# Polar metabolites of whole mouse liver (wild type, HILIC LC-MS)

Livers from adult wild-type mice of both sexes were snap frozen, powdered and extracted in cold 80% methanol for polar metabolite profiling by HILIC LC-MS. The mice served as controls for a study of the lysine-catabolic enzyme ALDH7A1.

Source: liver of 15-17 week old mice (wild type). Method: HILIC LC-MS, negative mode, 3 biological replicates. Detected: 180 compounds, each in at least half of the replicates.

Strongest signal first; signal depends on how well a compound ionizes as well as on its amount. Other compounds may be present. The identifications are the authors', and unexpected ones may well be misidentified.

Lactic acid
Carnitine
Glycerophosphocholine
CAR 2:0
Phosphocholine
Glutamine
Glutathione
CAR 4:0
Taurine
Choline
Adenosine
Creatine
Ascorbic acid
Alanine or Sarcosine
Nicotinamide
Proline
Methylthioadenosine
AMP or dGMP
Glutathione disulfide
NAD+
ADP or dGDP
UDP-Glucose or UDP-Galactose
Malic acid
UDP-N-Acetylgalactosamine or UDP-N-Acetylglucosamine
Succinic acid
Glucose 6-phosphate
Glucose
Pantothenic acid
ATP or dGTP
Lysine
Inosine
4-Guanidinobutanoic acid
Uric acid
CAR 3:0
CAR 5:0-DC
Tyrosine
IMP
Ribose 5-phosphate
Valine
CAR 5:0
Glutamic acid
Glycine
N-Acetylglutamic acid
Citrulline
UMP
Ornithine
S-Adenosylhomocysteine
Deoxycarnitine
Aspartic acid
Adenine
Hypoxanthine
NADH
Threonine
Phosphoethanolamine
UDP
Tryptophan
N6,N6,N6-Trimethyllysine
Pyroglutamic acid
Arginine
NADP+
Uridine
GMP
2-Hydroxyglutaric acid
Glycerol 3-phosphate
UTP
Guanidinosuccinic acid
Xanthine
2-Hydroxyisobutyric acid
3-Ureidopropionic acid
Octopamine
S-Adenosylmethionine
Hypotaurine
Methionine
Dimethylarginine
Betaine
N6-Acetyllysine
GDP
ADP-ribose
Allantoin
N-Acetylalanine
Asparagine
Fumaric acid
Ethyl 3-ureidopropionate
CDP-Choline
Coenzyme A
Cytidine
CMP
Cystathionine
1-Methyladenosine
Xanthosine
CDP-Ethanolamine
Serine
Phosphocreatine
2-Aminoadipic acid
Guanosine
GDP-Mannose
Leucine
Fructose 6-phosphate
1-Methylnicotinamide
beta-Alanine
cAMP
Glyceric acid
Indoxyl sulfate
GTP
Deoxyadenosine
Homocitrulline
2-Oxoglutaric acid
Citric acid or Isocitric acid
Riboflavin
NADPH
Argininosuccinic acid
cis-Aconitic acid
CTP
Saccharopine
Cytosine
Glucaric acid or Galactaric acid
N-Acetylphenylalanine
Gluconic acid or Gluconolactone
N-Formylmethionine
CAR 16:0
Ophthalmic acid
N-Acetylcysteine
UDP-glucuronic acid
Isoleucine
N-Acetylmethionine
N-Acetylglycine
Cysteinylglycine
1-Methylhistidine
3-Methylhistidine
Imidazoleacetic acid
2-Hydroxyphenylacetic acid or Guaiacol or Mandelic acid
CAR 12:0
2-Aminoisobutyric acid
N-Acetyltryptophan
3-(2-Hydroxyphenyl)propanoic acid
2-Phosphoglyceric acid
3-Phosphoglyceric acid
4-Pyridoxic acid
Indole-3-lactic acid
Deoxyuridine
AICAR
beta-Glycerophosphoric acid
2,3-Dihydroxybenzoic acid
3-Hydroxy-3-methylglutaric acid
Kynurenic acid
10-Hydroxydecanoic acid
Thymidine
Orotic acid
Glucosamine
Quinolinic acid
Oxalic acid
Dihydrobiopterin
Guanine
dTDP-Glucose
Phosphoserine
Phosphoenolpyruvic acid
Xanthurenic acid
Threitol
Kynurenine
6-Phosphogluconic acid
CDP
Indole-3-pyruvic acid
Cysteic acid
Quinaldic acid
Fructose bisphosphate
Tartaric acid
Dehydroascorbic acid
XMP
Ethylmalonic acid
Creatinine
Dihydroxyacetone phosphate
Anserine
Glucosaminic acid
Maleic acid
2-Oxoadipic acid
2,3-Bisphosphoglyceric acid
3-Methyl-2-oxobutanoic acid
Methylglutaric acid
Nicotinic acid
3,4-Dihydroxyphenylacetic acid

Glutathione is among the most abundant metabolites, as expected for liver. Urea-cycle intermediates (citrulline, ornithine, argininosuccinate) and purine breakdown products up to uric acid and allantoin are present; unlike humans, mice have uricase, which converts urate to allantoin.